Fusobacterium nucleatum cultures in CHG medium: acidic metabolites at 48 h versus 6 h

Fusobacterium nucleatum is an anaerobic oral and gut bacterium associated with intestinal inflammation and colorectal cancer. It was grown anaerobically in CHG medium, which is brain heart infusion with added sugars, cysteine, vitamin K, hematin, vitamins and trace minerals. Whole cultures, cells and medium together, were sampled at 6 h and 48 h and measured by C18 LC-MS in negative mode.

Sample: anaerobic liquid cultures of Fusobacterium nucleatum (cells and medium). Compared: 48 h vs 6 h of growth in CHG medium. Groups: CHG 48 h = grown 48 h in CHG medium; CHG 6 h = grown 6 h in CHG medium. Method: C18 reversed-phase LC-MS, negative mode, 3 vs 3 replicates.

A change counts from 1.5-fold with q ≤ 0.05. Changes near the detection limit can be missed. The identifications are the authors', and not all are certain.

Of 57 compounds tested, 11 were higher and 2 lower in “CHG 48 h” than in “CHG 6 h”.

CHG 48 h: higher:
name,factor,same direction in,q
2-Hydroxyisobutyric acid,19-fold,3/3,4e-07
Levulinic acid,8.5-fold,3/3,5e-06
Myristoleic acid,7.5-fold,3/3,8e-05
Palmitoleic acid,3.8-fold,3/3,0.0007
Myristic acid,3-fold,3/3,4e-06
3-Hydroxymyristic acid,2.7-fold,3/3,4e-06
FA 17:1,2.4-fold,3/3,0.003
N-Formylmethionine,2.4-fold,3/3,6e-06
Hydroxypropionic acid,1.9-fold,3/3,5e-05
Eicosenoic acid,1.7-fold,3/3,0.002
Oleic acid,1.6-fold,3/3,0.0004

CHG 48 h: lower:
name,factor,same direction in,q
Ribothymidine,2.2-fold,3/3,7e-06
3-Methyladipic acid,1.6-fold,3/3,0.02

2-Hydroxyisobutyric acid and levulinic acid rise the most. They are accompanied by increases in long-chain monounsaturated fatty acids such as myristoleic and palmitoleic acid, and in 3-hydroxymyristic acid, a typical lipid A acyl chain of Gram-negative bacteria.